**Proximity partners of N-terminally BioID2-tagged MAP4K4 in human HEK-293T cells**

MAP4K4 is a serine/threonine kinase that acts downstream of growth factor receptors to drive membrane protrusion, migration and invasion. In this proximity-labelling experiment, the BioID2 biotin ligase was fused to the N-terminus of full-length human MAP4K4 and transiently expressed in HEK-293T cells grown with biotin. Proteins biotinylated near the fusion were pulled down with streptavidin and compared with pull-downs from cells expressing BioID2 on its own.

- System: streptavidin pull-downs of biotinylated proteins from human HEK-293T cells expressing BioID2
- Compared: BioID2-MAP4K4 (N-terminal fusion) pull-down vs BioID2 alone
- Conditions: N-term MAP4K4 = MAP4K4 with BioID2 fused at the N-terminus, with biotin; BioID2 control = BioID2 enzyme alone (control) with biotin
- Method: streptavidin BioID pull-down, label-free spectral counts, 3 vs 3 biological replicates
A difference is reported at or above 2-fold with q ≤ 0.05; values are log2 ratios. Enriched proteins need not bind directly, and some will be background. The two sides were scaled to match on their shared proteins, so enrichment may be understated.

Of 1645 proteins tested, 48 were enriched.

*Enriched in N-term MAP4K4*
gene	description	log2_fold_change	same_direction_in
MAP4K4	Mitogen-activated protein kinase kinase kinase kinase 4	+5.0	3/3
STRN	Striatin	+4.8	3/3
STRIP1	Striatin-interacting protein 1	+3.5	3/3
GRSF1	G-rich sequence factor 1	+3.4	3/3
DIP2B	Disco-interacting protein 2 homolog B	+3.4	3/3
MOB4	MOB-like protein phocein	+3.3	3/3
LACTB	Serine beta-lactamase-like protein LACTB, mitochondrial	+3.2	3/3
BTF3	Transcription factor BTF3	+3.1	3/3
SWAP70	Switch-associated protein 70	+3.0	3/3
STRN3	Striatin-3	+2.8	3/3
CSNK2A2	Casein kinase II subunit alpha'	+2.8	3/3
MRPL11	Large ribosomal subunit protein uL11m	+2.7	3/3
DDX18	ATP-dependent RNA helicase DDX18	+2.5	3/3
PRPF19	Pre-mRNA-processing factor 19	+2.5	3/3
ZNF512	Zinc finger protein 512	+2.5	3/3
TANC2	Protein TANC2	+2.5	3/3
RBM28	RNA-binding protein 28	+2.4	3/3
ANKHD1	Ankyrin repeat and KH domain-containing protein 1	+2.4	3/3
BCAS2	Pre-mRNA-splicing factor SPF27	+2.4	3/3
TXLNG	Gamma-taxilin	+2.3	3/3
RPL15	Large ribosomal subunit protein eL15	+2.2	3/3
TRIM27	Zinc finger protein RFP	+2.1	3/3
RPL21	Large ribosomal subunit protein eL21	+2.1	3/3
NACA	Nascent polypeptide-associated complex subunit alpha, muscle-specific form	+2.0	3/3
RAN	GTP-binding nuclear protein Ran	+2.0	3/3
TXLNA	Alpha-taxilin	+1.9	3/3
RPL27	Large ribosomal subunit protein eL27	+1.8	3/3
CDC5L	Cell division cycle 5-like protein	+1.7	3/3
GNL3	Guanine nucleotide-binding protein-like 3	+1.7	3/3
RPL13A	Large ribosomal subunit protein uL13	+1.7	3/3
RPL18	Large ribosomal subunit protein eL18	+1.5	3/3
RPL3	Large ribosomal subunit protein uL3	+1.5	3/3
RPL10A	Large ribosomal subunit protein uL1	+1.4	3/3
FASN	Fatty acid synthase	+1.4	3/3
HSPA9	Stress-70 protein, mitochondrial	+1.4	3/3
RPL4	Large ribosomal subunit protein uL4	+1.3	3/3
RPL8	Large ribosomal subunit protein uL2	+1.3	3/3
RPL18A	Large ribosomal subunit protein eL20	+1.2	3/3
RPLP2	Large ribosomal subunit protein P2	+1.1	3/3
RPL6	Large ribosomal subunit protein eL6	+1.0	3/3

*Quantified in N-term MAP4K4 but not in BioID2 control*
gene	description	replicates_detected
UACA	Uveal autoantigen with coiled-coil domains and ankyrin repeats	3/3
STRN4	Striatin-4	3/3
ACSL3	Fatty acid CoA ligase Acsl3	3/3
MPP1	55 kDa erythrocyte membrane protein	3/3
NMNAT1	Nicotinamide/nicotinic acid mononucleotide adenylyltransferase 1	3/3
CGN	Cingulin	3/3
ANKRD50	Ankyrin repeat domain-containing protein 50	3/3
TBL3	Transducin beta-like protein 3	3/3

Striatin, STRN3, STRN4, STRIP1 and MOB4 stand out, all members of the STRIPAK complex, which links striatins to protein phosphatase 2A. Alpha- and gamma-taxilin and the casein kinase 2 subunit CSNK2A2 are also enriched. Nascent-chain factors such as BTF3 and NACA and several ribosomal proteins are also enriched; they are common in BioID of overexpressed baits and may not be specific partners.